Title: GNE, Glucosamine (UDP-N-acetyl)-2-epimerase/N-acetylmannosamine kinase, Chlorocebus sabaeus

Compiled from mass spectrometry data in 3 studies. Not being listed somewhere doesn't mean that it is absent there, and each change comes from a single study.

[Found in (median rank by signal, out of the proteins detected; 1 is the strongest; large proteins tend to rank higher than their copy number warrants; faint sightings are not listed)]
Vero E6 cells — no. 2300 of 6100 (1 study)
Vero E6 cells (Chlorocebus sabaeus with Severe acute respiratory syndrome coronavirus 2) — no. 2400 of 5300 (2 studies, 1900 to 2900)
COS-7 cells — no. 4000 of 7900 (1 study)